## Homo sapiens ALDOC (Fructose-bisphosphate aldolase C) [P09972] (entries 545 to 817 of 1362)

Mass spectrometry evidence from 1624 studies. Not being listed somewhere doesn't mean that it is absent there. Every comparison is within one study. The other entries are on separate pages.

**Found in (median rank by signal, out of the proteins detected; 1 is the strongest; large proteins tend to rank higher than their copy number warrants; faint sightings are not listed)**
stem cell-derived cerebral organoids | no. 1100 of 5600 (1 study)
colorectal tumor | no. 900 of 4000 (5 studies, 590 to 1800)
urothelial cells (Homo sapiens with BK polyomavirus) | no. 1200 of 7500 (1 study)
Huh7 cells (Homo sapiens with MERS coronavirus) | no. 1200 of 6900 (1 study)
umbilical cord blood | no. 670 of 2200 (1 study)
HK-2 cells (Homo sapiens with Severe acute respiratory syndrome coronavirus 2) | no. 940 of 4300 (1 study)
acute myeloid leukemia cells | no. 940 of 4300 (1 study)
bronchial epithelial cells | no. 880 of 3700 (3 studies, 470 to 1600)
muscle-tendon tissue | no. 790 of 3000 (1 study)
A549 cells (Homo sapiens with Severe acute respiratory syndrome coronavirus 2) | no. 980 of 4500 (3 studies, 560 to 3400)
BxPC-3 cells | no. 770 of 2800 (4 studies, 200 to 1400)
OCI-AML2 cells | no. 1100 of 5200 (2 studies, 710 to 1400)
RT-112 cells | no. 740 of 2600 (2 studies, 440 to 1000)
monocyte-derived macrophages | no. 1100 of 5700 (7 studies, 67 to 1800)
DKFZ-BT66 cells | no. 1100 of 5700 (1 study)
endothelial colony forming cells | no. 1300 of 8300 (1 study)
brainstem organoids | no. 800 of 3000 (1 study)
92-1 cells | no. 800 of 2900 (1 study)
organotypic epidermis | no. 1200 of 6700 (1 study)
N/TERT keratinocytes | no. 1000 of 4700 (1 study)
meningioma | no. 530 of 1300 (2 studies, 180 to 880)
colon | no. 980 of 4300 (9 studies, middle half 630 to 1200)
A549 cells | no. 1200 of 6200 (28 studies, middle half 490 to 1500)
Kasumi-1 cells | no. 1000 of 4500 (3 studies, 260 to 1500)
OE33 cells | no. 1000 of 4600 (2 studies, 780 to 1200)
hepatocyte-like cells | no. 850 of 3300 (1 study)
HepaRG cells | no. 700 of 2200 (3 studies, 640 to 1100)
A431/CCKBR cells | no. 890 of 3500 (1 study)
epidermal keratinocytes | no. 810 of 2900 (3 studies, 220 to 1100)
skin dermal-epidermal junction | no. 460 of 920 (1 study)
brown adipocytes | no. 830 of 3100 (1 study)
kidney tubular epithelial cells | no. 1500 of 9200 (1 study)
hepatocyte spheroids | no. 860 of 3200 (3 studies, 690 to 1100)
THP-1 cells (Homo sapiens with Semliki Forest virus) | no. 1100 of 4900 (1 study)
MDA-MB-231 cells | no. 980 of 4100 (34 studies, middle half 570 to 1400)
cortical neurons | no. 710 of 2200 (1 study)
gastric tumor stroma | no. 600 of 1500 (1 study)
glomeruli | no. 950 of 3800 (2 studies, 480 to 1400)
patient-derived tumoroids | no. 1200 of 6600 (1 study)
bone marrow mesenchymal stromal cells | no. 1100 of 4800 (2 studies, 530 to 1600)
PL-21 cells | no. 1200 of 5700 (1 study)
CD8+ CAR-T cells | no. 1200 of 6400 (1 study)
UPMD2 cells | no. 870 of 3200 (1 study)
vertebra | no. 1200 of 5700 (1 study)
pleura | no. 1200 of 5500 (1 study)
RPTEC/TERT1 cells | no. 900 of 3300 (2 studies, 520 to 1300)
SIG-M5 cells | no. 1200 of 5800 (1 study)
sputum | no. 590 of 1400 (4 studies, 320 to 850)
blood platelets | no. 800 of 2600 (4 studies, 310 to 1500)
NIH:OVCAR-3 cells | no. 1100 of 4900 (1 study)
wound fluid | no. 440 of 750 (1 study)
ABC-1 cells | no. 920 of 3300 (1 study)
Hs68 cells | no. 540 of 1200 (1 study)
HSC-6 cells | no. 910 of 3200 (1 study)
carotid artery | no. 750 of 2200 (1 study)
HEK293T cells (Homo sapiens with Human immunodeficiency virus 1) | no. 460 of 800 (1 study)
Calu-3 cells | no. 1400 of 7400 (2 studies, 120 to 2700)
platelets | no. 940 of 3300 (6 studies, 70 to 2200)
A673 cells | no. 1300 of 5900 (2 studies, 700 to 1800)
Tig120 fibroblasts | no. 960 of 3500 (1 study)
bone marrow plasma cells | no. 1000 of 3900 (1 study)
U2OS cells | no. 1300 of 6000 (14 studies, middle half 800 to 1800)
SD-1 cells | no. 1300 of 5700 (1 study)
KG-1 cells | no. 1300 of 6000 (1 study)
monocytes | no. 900 of 2900 (4 studies, 620 to 1000)
iPSC-derived cardioids | no. 1100 of 4600 (1 study)
GP2d cells | no. 1300 of 6200 (1 study)
amniotic fluid cells | no. 880 of 2700 (1 study)
upper respiratory tract swabs (Homo sapiens with Severe acute respiratory syndrome coronavirus 2) | no. 590 of 1200 (1 study)
thymus | no. 940 of 3100 (1 study)
VL-17A cells | no. 1300 of 6100 (1 study)
A-498 cells | no. 1200 of 5300 (2 studies, 1100 to 1400)
BeWo b30 cells | no. 1100 of 4000 (1 study)
iPSC-derived cardiomyocytes | no. 1200 of 4600 (8 studies, middle half 600 to 1300)
HPAC cells | no. 1100 of 4300 (2 studies, 720 to 1500)
cancer-associated fibroblasts | no. 1400 of 6700 (2 studies, 660 to 2100)
MDA-MB-468 cells | no. 1300 of 5600 (3 studies, 540 to 3500)
HEK293T cells | no. 1200 of 5300 (45 studies, middle half 540 to 2000)
HCA2 fibroblasts | no. 760 of 2000 (1 study)
olfactory neuroepithelial cells | no. 930 of 2900 (1 study)
HCCLM3 cells | no. 1300 of 5800 (1 study)
KG-1a cells | no. 1300 of 6000 (1 study)
coronary artery endothelial cells | no. 1100 of 3900 (4 studies, 170 to 2100)
HEK293 Flp-In cells | no. 1600 of 8400 (1 study)
metastatic pancreatic ductal adenocarcinoma tumor | no. 1400 of 7000 (1 study)
maternal-fetal contact region | no. 600 of 1200 (1 study)
breast lobules | no. 530 of 900 (1 study)
mural thrombus | no. 730 of 1700 (1 study)
iPSC-derived neural cells | no. 1600 of 8300 (1 study)
breast cell lines | no. 860 of 2300 (1 study)
honeycomb cyst airway | no. 1100 of 3500 (1 study)
colon mucosa | no. 1100 of 3700 (4 studies, 420 to 1200)
JeKo-1 cells | no. 1300 of 5500 (1 study)
aqueous humor | no. 500 of 780 (3 studies, 290 to 620)
nasal mucosa | no. 520 of 860 (1 study)
LGG275 astrocytoma cells | no. 1300 of 5300 (1 study)
macrophages | no. 1100 of 3600 (2 studies, 330 to 1800)
H292 cells | no. 740 of 1700 (1 study)
kidney | no. 970 of 2900 (9 studies, middle half 790 to 1800)
bone marrow leukemic blasts | no. 850 of 2200 (1 study)
MelJuSo cells | no. 1300 of 5000 (2 studies, 620 to 2000)
foreskin fibroblasts | no. 1000 of 3000 (3 studies, 750 to 2700)
SW620 cells | no. 1300 of 5000 (6 studies, 330 to 4400)
PSN1 cells | no. 1700 of 8900 (1 study)
ovarian clear cell carcinoma cells | no. 1400 of 6100 (1 study)
OCI-AML5 cells | no. 1400 of 5900 (1 study)
colorectal adenoma | no. 1300 of 5200 (2 studies, 1100 to 1500)
H460 cells | no. 1300 of 4800 (2 studies, 1100 to 1400)
lung microvascular endothelial cells | no. 1300 of 4600 (1 study)
skull bone marrow | no. 1200 of 4300 (1 study)
duodenum | no. 680 of 1300 (2 studies, 570 to 780)
VCaP cells | no. 1500 of 6300 (2 studies, 1200 to 1700)
cultured breast cell line | no. 1600 of 6900 (1 study)
bronchoalveolar lavage fluid (Homo sapiens with Severe acute respiratory syndrome coronavirus 2) | no. 500 of 720 (1 study)
T-ALL cells | no. 1300 of 4800 (2 studies, 420 to 2200)
LUHMES cells | no. 1300 of 4700 (2 studies, 1000 to 1600)
SK-N-SH cells (Homo sapiens with Severe acute respiratory syndrome coronavirus 2) | no. 1300 of 4600 (1 study)
Caki-1 cells | no. 890 of 2200 (3 studies, 440 to 2300)
Mono-Mac-6 cells | no. 1500 of 6000 (1 study)
SNU-C5 cells (Homo sapiens with Escherichia coli) | no. 1800 of 9100 (1 study)
VM-Cub-1 cells | no. 930 of 2400 (1 study)
SUM159PT cells | no. 1400 of 5600 (6 studies, 470 to 2600)
B cells | no. 1000 of 2900 (3 studies, 920 to 1500)
SK-N-SH cells | no. 1100 of 3300 (1 study)
MM6 cells | no. 1500 of 5900 (1 study)
epidermis | no. 880 of 2100 (4 studies, 200 to 1300)
ML-2 cells | no. 1500 of 5800 (1 study)
SNU-C5 cells | no. 1700 of 8000 (1 study)
pancreatic duct-like organoids | no. 1400 of 5200 (2 studies, 1400 to 1500)
HFF-1 cells (Homo sapiens with Human betaherpesvirus 5) | no. 1400 of 5100 (1 study)
adipose tissue mast cells | no. 1100 of 3000 (1 study)
IMR-90 cells | no. 1700 of 7500 (1 study)
cholangiocytes | no. 1700 of 7500 (1 study)
WI-38 cells | no. 990 of 2500 (1 study)
RD cells (Homo sapiens with Enterovirus A71) | no. 1000 of 2600 (1 study)
urine | no. 940 of 2300 (3 studies, 640 to 960)
HAP1 cells | no. 1700 of 7100 (9 studies, middle half 440 to 2500)
fibroblasts (Homo sapiens with human cytomegalovirus) | no. 1600 of 6600 (1 study)
EOL-1 cells | no. 1500 of 5900 (1 study)
HFFF-TERT fibroblasts (Homo sapiens with human cytomegalovirus) | no. 1700 of 7300 (1 study)
metastatic tumor | no. 910 of 2100 (1 study)
skin tumor | no. 1600 of 6500 (1 study)
RERF-LC-KJ cells | no. 1200 of 3300 (1 study)
gastric tumor tissue | no. 780 of 1500 (1 study)
melanoma tumor | no. 1100 of 2700 (1 study)
SKM-1 cells | no. 1600 of 6000 (1 study)
small airway | no. 1000 of 2600 (1 study)
PEO1 cells | no. 1600 of 6300 (1 study)
nasal secretions | no. 770 of 1400 (1 study)
GAMG cells | no. 1700 of 7000 (2 studies, 940 to 2500)
endometrial organoids | no. 670 of 1100 (1 study)
HFE cells | no. 850 of 1700 (1 study)
epithelium overlying fibroblastic foci | no. 1000 of 2500 (1 study)
SK-N-SH cells (Homo sapiens with Japanese encephalitis virus) | no. 1200 of 3200 (1 study)
KYSE-270 cells | no. 1900 of 8300 (1 study)
skin mast cells | no. 1100 of 2900 (1 study)
U1 cells (Homo sapiens with Human immunodeficiency virus 1) | no. 1700 of 6400 (1 study)
293T cells | no. 1500 of 5400 (2 studies, 870 to 2200)
iPSC-derived cardiac cells | no. 1700 of 6800 (1 study)
LS174T cells | no. 1500 of 4700 (2 studies, 1200 to 1700)
SCaBER cells | no. 1600 of 5400 (1 study)
SK-MEL-147 cells | no. 1900 of 8000 (1 study)
SK-N-SH cells (Homo sapiens with West Nile virus) | no. 1200 of 3200 (1 study)
rectal cancer | no. 1400 of 4000 (1 study)
lymph node perfusate | no. 830 of 1500 (1 study)
UT-7 cells | no. 1700 of 5900 (1 study)
mature scar | no. 810 of 1400 (1 study)
liver endothelial cells | no. 2000 of 8400 (1 study)
RC-K8 cells | no. 1900 of 7800 (1 study)
drain fluid | no. 850 of 1500 (1 study)
MCF7 and T47D cells | no. 1900 of 7400 (1 study)
low-grade serous ovarian carcinoma cell lines | no. 1600 of 5500 (1 study)
pelvis | no. 1600 of 5400 (1 study)
CFPAC-1 cells | no. 1000 of 2200 (2 studies, 860 to 1200)
KM12L4a cells | no. 1700 of 5600 (1 study)
SW48 cells | no. 1300 of 3400 (1 study)
LNCaP-abl cells | no. 970 of 1900 (1 study)
PNT1A cells | no. 1600 of 5300 (1 study)
SUP-T1 cells | no. 1200 of 2700 (2 studies, 340 to 2000)
synovial membrane | no. 1900 of 7000 (1 study)
HCC1937 cells | no. 1400 of 4100 (1 study)
786-O cells | no. 980 of 1900 (2 studies, 490 to 1500)
KM12 cells | no. 1700 of 5500 (2 studies, 1200 to 2100)
Hs 578T cells | no. 1700 of 5800 (1 study)
proximal tubular epithelial cells | no. 1800 of 6400 (1 study)
ventricular zone | no. 1200 of 2600 (1 study)
cancer cell lines | no. 1900 of 6900 (2 studies, 1500 to 2300)
TIG-3 cells | no. 1900 of 6700 (1 study)
iPSC-derived neural stem cells (Homo sapiens with Zika virus) | no. 880 of 1500 (1 study)
olfactory mucosa | no. 1300 of 3300 (1 study)
thyroid gland | no. 1400 of 4000 (3 studies, 710 to 1600)
MEG-01 cells | no. 2000 of 7300 (2 studies, 1600 to 2300)
RPE1 cells | no. 1100 of 2100 (2 studies, 440 to 1700)
A549 cells (Homo sapiens with Simian adenovirus Y25 with Severe acute respiratory syndrome coronavirus 2) | no. 1900 of 6400 (1 study)
embryoid bodies | no. 2000 of 7200 (1 study)
A549-hACE2 cells | no. 1900 of 6700 (1 study)
Burkitt lymphoma tumor | no. 1700 of 4900 (1 study)
skull | no. 1500 of 4200 (2 studies, 1200 to 1900)
terminal ileum | no. 930 of 1500 (1 study)
Huh7 cells (Homo sapiens with Severe acute respiratory syndrome coronavirus 2) | no. 1800 of 5900 (2 studies, 1100 to 2600)
SCC-25 cells | no. 1400 of 3300 (1 study)
SW480 and SW620 cells | no. 1400 of 3700 (1 study)
pluripotent stem cell-derived neurons | no. 1500 of 4100 (1 study)
SGBS preadipocytes | no. 1200 of 2600 (1 study)
transplanted colon organoids | no. 1600 of 4700 (1 study)
iPSC-derived neural stem cells | no. 940 of 1500 (1 study)
amnion | no. 1100 of 2100 (1 study)
MRC-5 cells (Homo sapiens with Simian adenovirus Y25 with Severe acute respiratory syndrome coronavirus 2) | no. 1900 of 5900 (1 study)
MRC-5 cells | no. 1700 of 4700 (2 studies, 1600 to 1800)
HLE-B3 cells | no. 1700 of 4600 (1 study)
HFFF2 cells (Homo sapiens with Human betaherpesvirus 5) | no. 2000 of 6800 (1 study)
colon goblet cells | no. 2000 of 6800 (1 study)
iPSC-derived neural stem cells (Homo sapiens with Dengue virus) | no. 950 of 1500 (1 study)
dermal microvascular endothelial cells | no. 2000 of 6700 (2 studies, 1800 to 2200)
intestine | no. 1200 of 2400 (2 studies, 700 to 1700)
HFFF2 cells | no. 2000 of 6700 (1 study)
MDA-MB-415 cells | no. 1600 of 4000 (1 study)
HPDE cells | no. 1300 of 2500 (1 study)
GSC456 glioblastoma stem cells | no. 2100 of 7000 (1 study)
blood outgrowth endothelial cells | no. 2300 of 8300 (1 study)
iPSC-derived myoblasts | no. 1900 of 5700 (1 study)
293T cells (Homo sapiens with Severe acute respiratory syndrome coronavirus 2) | no. 2200 of 7600 (1 study)
C-28/I2 cells | no. 1600 of 3800 (1 study)
nasal epithelium ALI culture | no. 1700 of 4300 (1 study)
iPSC-derived endothelial cells | no. 2100 of 6700 (1 study)
A549-hACE2 cells (Homo sapiens with Severe acute respiratory syndrome coronavirus 2) | no. 2100 of 6700 (1 study)
ME-1 cells | no. 2000 of 5800 (1 study)
iPSC-derived microglia | no. 2100 of 6500 (3 studies, 1500 to 2300)
PL45 cells | no. 1300 of 2500 (1 study)
nasal epithelium ALI culture (Homo sapiens with Severe acute respiratory syndrome coronavirus 2) | no. 1800 of 4300 (1 study)
pericytes (Homo sapiens with Human immunodeficiency virus 1 with Severe acute respiratory syndrome coronavirus 2) | no. 2200 of 6500 (1 study)
aortic endothelial cells | no. 2100 of 6100 (2 studies, 980 to 3300)
Hs 766T cells | no. 1300 of 2400 (2 studies, 1200 to 1500)
MKL-1 cells (Homo sapiens with Merkel cell polyomavirus) | no. 1700 of 3900 (1 study)
Capan-2 cells | no. 1300 of 2400 (3 studies, 940 to 1700)
pelvis bone marrow | no. 2000 of 5500 (1 study)
A549 cells (Homo sapiens with Influenza A virus) | no. 2500 of 8600 (3 studies, 440 to 4300)
pericytes (Homo sapiens with Severe acute respiratory syndrome coronavirus 2) | no. 2200 of 6500 (1 study)
BT-20 cells | no. 2100 of 6000 (2 studies, 2000 to 2300)
liver sinusoidal endothelial cells | no. 2300 of 6800 (1 study)
pancreatic islets | no. 2000 of 5200 (2 studies, 1800 to 2200)
pericytes | no. 2200 of 6500 (1 study)
exocrine pancreas | no. 2100 of 5800 (2 studies, 700 to 3500)
HBLAK cells | no. 1400 of 2400 (1 study)
MOLT-16 cells | no. 1600 of 3400 (1 study)
hESC-derived organoids | no. 2400 of 7200 (1 study)
limbal epithelial stem cells | no. 1800 of 4100 (1 study)
mesangial cells | no. 2300 of 6800 (1 study)
hepatic stellate cells | no. 2300 of 6400 (1 study)
HSMM-C3 cells | no. 1900 of 4100 (1 study)
HFFF-TERT fibroblasts (Homo sapiens with Human betaherpesvirus 5) | no. 2400 of 7000 (2 studies, 1600 to 3300)
LS1034 cells | no. 2600 of 7900 (1 study)
MFM223 and MDA-MB-231 cells | no. 2500 of 6900 (1 study)
HFF cells infected with parasites (Toxoplasma gondii with Homo sapiens) | no. 1900 of 4000 (1 study)
THP-1 macrophages (Homo sapiens with Vaccinia virus) | no. 2500 of 7200 (1 study)
HFFF-TERT fibroblasts | no. 2500 of 6900 (2 studies, 2200 to 2800)
SNU-423 cells | no. 2500 of 6600 (1 study)
cortical plate | no. 1500 of 2600 (1 study)
temporal artery | no. 2000 of 4200 (1 study)
bladder cancer cell lines | no. 2100 of 4900 (1 study)
fibroblasts | no. 2300 of 5700 (6 studies, 86 to 4000)
H1792 cells | no. 1600 of 2900 (1 study)
HFFF-TERT fibroblasts (Homo sapiens with Vaccinia virus) | no. 2600 of 6900 (2 studies, 2400 to 2800)
Expi293F cells | no. 1800 of 3400 (1 study)
DAOY cells | no. 2400 of 5900 (2 studies, 620 to 4100)
HEK293T cells (Homo sapiens with Severe acute respiratory syndrome coronavirus 2) | no. 2200 of 5200 (1 study)
valve interstitial cells | no. 2700 of 7600 (1 study)
HCT-15 cells | no. 2400 of 5900 (2 studies, 1200 to 3600)
kidney tubules | no. 2200 of 5000 (1 study)
H1299 cells | no. 2700 of 7500 (2 studies, 800 to 4700)
ALL-SIL cells | no. 1800 of 3300 (1 study)
SUIT-2 cells | no. 1500 of 2300 (2 studies, 1400 to 1600)
NCI-H1650 cells | no. 1800 of 3300 (1 study)